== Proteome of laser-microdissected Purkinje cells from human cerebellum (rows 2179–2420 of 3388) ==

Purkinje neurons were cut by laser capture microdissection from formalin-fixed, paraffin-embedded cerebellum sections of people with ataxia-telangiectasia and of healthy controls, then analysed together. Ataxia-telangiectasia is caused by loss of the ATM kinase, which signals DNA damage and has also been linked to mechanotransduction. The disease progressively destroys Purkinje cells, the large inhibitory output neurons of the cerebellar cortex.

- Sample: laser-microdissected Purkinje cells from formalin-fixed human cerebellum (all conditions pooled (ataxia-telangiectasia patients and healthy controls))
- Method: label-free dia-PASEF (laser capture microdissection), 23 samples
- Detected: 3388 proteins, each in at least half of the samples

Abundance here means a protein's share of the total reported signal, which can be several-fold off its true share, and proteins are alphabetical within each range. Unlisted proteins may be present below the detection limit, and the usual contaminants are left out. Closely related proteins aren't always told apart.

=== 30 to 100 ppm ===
- AARSD1
- ABCF1
- ABHD11
- ACAD11
- ACSL1
- ADCY2
- AGA
- AIMP2
- AKAP10
- ALDH1A3
- AMACR
- ARFGEF3
- ASRGL1
- ATG2B
- ATG4B
- BCAS2
- BSN
- BTBD8
- C2CD2L
- CA1
- CACNB4
- CAD
- CALD1
- CAMK1D
- CARMIL1
- CASKIN1
- CCDC51
- CCZ1B/CCZ1
- CDC42BPB
- CDK5RAP3
- CDKN2A
- CFAP20
- CLCN6
- CLDN11
- CLIC4
- CLMN
- CLSTN3
- CNNM2
- COG7
- COL18A1
- COPS5
- COPS6
- CORO2A
- CPSF1
- CRK
- CTTN
- CUL4B
- CUX1
- CYB5A
- CZIB
- DCUN1D5
- DDHD2
- DDX27
- DDX52
- DDX54
- DENND10P1/DENND10
- DGKG
- DGKH
- DIS3
- DLG1
- DNAJB6
- DNAJC5
- DOC2B
- DR1
- DUSP23
- EIF3K
- ENPP6
- ERLEC1
- ESD
- EXOC1
- FAM120B
- FAM136A
- FARP1
- FBXO22
- FKBP9
- FKRP
- FLNB
- FOXK1
- FRYL
- FSTL4
- GABRG2
- GALK1
- GAR1
- GCAT
- GEMIN5
- GGT7
- GLRX
- GNG4
- GOLGA2
- GPHN
- GRIPAP1
- GRM2
- GUCY1A2
- HCFC1
- HCN1/HCN2
- HECTD3
- HEPACAM
- HERC2
- HID1
- HNRNPAB
- HNRNPH1
- HOGA1
- HOOK1
- HSD17B12
- HSD17B8
- HTRA2
- IFT27
- IGF2R
- IGHM
- IGSF21
- ISYNA1
- ITGAV
- ITPK1
- JCHAIN
- KCND3
- KGD4
- KIFBP
- KLHL22
- KYAT1
- LAMA2
- LARP7
- LDAH
- LRRC8A
- LUC7L3
- MAGED1
- MAN2A2
- MAP1S
- MAP2K4
- MAP7D2
- MAPK8IP3
- MIA3
- MICU3
- MMAA
- MON2
- MRPL14
- MRPL15
- MRPL19
- MRPL22
- MRPS2
- MRPS34
- MRTO4
- MSH2
- MTX2
- MVD
- MYDGF
- MYG1
- NAA25
- NAP1L1
- NDUFA7
- NDUFB7
- NELFA
- NRF1
- NT5C
- NUDT16L1
- NUP210
- NUP214
- NUP43
- OSBP
- PAK1
- PCNA
- PES1
- PHF5A
- PIGR
- PIK3C2A
- PIK3C3
- PITPNM3
- PLCB4
- PLXNB2
- PNMA8B
- PPIG
- PPL
- PPP2R5A
- PPP2R5B
- PRDM10
- PREPL
- PRKAB2
- PRPF4
- PSMA2
- PTGDS
- PTGR3
- RAB39B
- RAB3GAP1
- RALGAPA2
- RAPGEF4
- RBMXL1
- RDH12
- RNF20
- RPP30
- RPS6KA5
- RPTOR
- RTN4IP1
- SCAI
- SCFD1
- SDSL
- SELENOM
- SERBP1
- SERPINA12
- SERPINB8
- SHISA6
- SMARCA2
- SMARCA4
- SMARCD3
- SNX9
- SOD1
- SORCS2
- SPIRE1
- SPR
- SRRM2
- STRBP
- STX18
- STX5
- STX8
- SUCLG2
- SUPV3L1
- TACO1
- TANC1
- TBC1D15
- TBL3
- TDRKH
- TERF2IP
- TGM2
- THY1
- TIMM8B
- TMEM11
- TMEM43
- TOP3B
- TPT1
- TRIM72
- TRNT1
- UBA3
- UBAP2L
- UBE2K
- UCHL5
- UFM1
- UNC13A
- UQCC1
- USE1
- USP24
- VPS11
- VPS13C
- VTI1B
- WASHC2A/WASHC2C